## Early serum anionic metabolites in patients who later developed severe COVID-19

Serum was collected within five days of symptom onset from COVID-19 patients who went on to need ventilation or intensive care, or who died. It was compared with serum from patients who tested negative by RT-PCR. Patients with other illnesses were not excluded. Metabolites were measured by ion chromatography with high-resolution mass spectrometry.

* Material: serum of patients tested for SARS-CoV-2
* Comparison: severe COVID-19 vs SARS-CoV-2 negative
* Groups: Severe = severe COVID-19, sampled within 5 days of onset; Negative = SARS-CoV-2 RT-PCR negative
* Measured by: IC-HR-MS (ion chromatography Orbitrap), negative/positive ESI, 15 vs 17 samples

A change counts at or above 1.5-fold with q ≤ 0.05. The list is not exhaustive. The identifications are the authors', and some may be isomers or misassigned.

Of 185 compounds compared, 16 were higher and 14 lower in “Severe” than in “Negative”.

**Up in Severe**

| metabolite | factor | consistent replicates | q |
| --- | --- | --- | --- |
| N-Acetylglucosamine 1-phosphate | 4.5x | 15/15 | 0.005 |
| 2-Oxobutyric acid | 3.8x | 13/15 | 0.002 |
| Lanthionine | 3.5x | 11/15 | 0.006 |
| Phosphoethanolamine | 3.4x | 14/14 | 0.0007 |
| 3-Hydroxyisobutyric acid | 3x | 13/13 | 0.02 |
| 3-Hydroxyisovaleric acid | 2x | 13/15 | 0.0003 |
| Fructose 6-phosphate | 2x | 15/15 | 0.004 |
| Galactose 1-phosphate | 1.8x | 14/15 | 0.02 |
| 2-Methyl-3-hydroxybutyric acid | 1.7x | 14/15 | 0.0006 |
| Phosphate | 1.7x | 14/15 | 0.004 |
| 2-Hydroxyisovaleric acid | 1.7x | 13/15 | 0.002 |
| 3-Hydroxyphenylacetic acid | 1.6x | 14/15 | 0.007 |
| 3-Methyl-2-oxovaleric acid | 1.6x | 14/15 | 0.002 |
| 4-Hydroxyphenylacetic acid | 1.6x | 15/15 | 0.002 |
| Cysteinesulfinic acid | 1.5x | 14/15 | 0.0005 |

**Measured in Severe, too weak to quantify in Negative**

| metabolite | replicates detected |
| --- | --- |
| AMP | 15/15 |

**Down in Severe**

| name | factor | consistent replicates | q |
| --- | --- | --- | --- |
| Homocystine | 6.7x | 14/14 | 2e-08 |
| Pyridoxal 5'-phosphate | 5.7x | 8/8 | 0.0006 |
| Deoxyuridine | 4.6x | 11/12 | 0.01 |
| Crotonic acid | 4.2x | 5/5 | 0.004 |
| Ophthalmic acid | 3.3x | 14/15 | 0.001 |
| 2-Hydroxyhippuric acid | 2.6x | 6/7 | 0.02 |
| 4-Hydroxyproline | 2.3x | 15/15 | 4e-05 |
| gamma-Glutamylcitrulline | 2.2x | 14/15 | 0.0006 |
| Glycerol 2-phosphate | 1.9x | 15/15 | 0.007 |
| gamma-Glutamylthreonine | 1.9x | 14/15 | 0.002 |
| Homocysteic acid | 1.8x | 15/15 | 0.0006 |
| Glycerol 3-phosphate | 1.8x | 15/15 | 0.006 |
| Pyroglutamic acid | 1.7x | 15/15 | 0.0006 |
| N-Acetylaspartic acid | 1.6x | 15/15 | 0.0007 |

Deaminated amino acid catabolites are raised: 2-oxobutyric acid from threonine and methionine, and 3-hydroxyisobutyric, 3-hydroxyisovaleric, 3-methyl-2-oxovaleric and 2-hydroxyisovaleric acids from the branched-chain amino acids. Pyridoxal 5'-phosphate is 5.7-fold lower and homocystine 6.7-fold lower. Patients with comorbidities were not excluded, so kidney impairment could contribute to rises in compounds such as lanthionine.